Helicobacter pylori pyrC Dihydroorotase

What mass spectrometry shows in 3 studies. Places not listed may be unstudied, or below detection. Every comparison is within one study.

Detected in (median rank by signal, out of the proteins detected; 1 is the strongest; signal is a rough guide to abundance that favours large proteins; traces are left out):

cultured cells [no. 740 of 1100 (3 studies, 660 to 1200)]

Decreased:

trypsin shaving vs no trypsin, 10 min, unfixed cells [shaving supernatant of live Helicobacter pylori strain J99 cells]: 2.4× (n=4)
trypsin shaving vs no trypsin, 20 min, unfixed cells [shaving supernatant of live Helicobacter pylori strain J99 cells]: 3.3× (n=4)
trypsin shaving vs no trypsin, 30 min, unfixed cells [shaving supernatant of live Helicobacter pylori strain J99 cells]: 3.8× (n=4)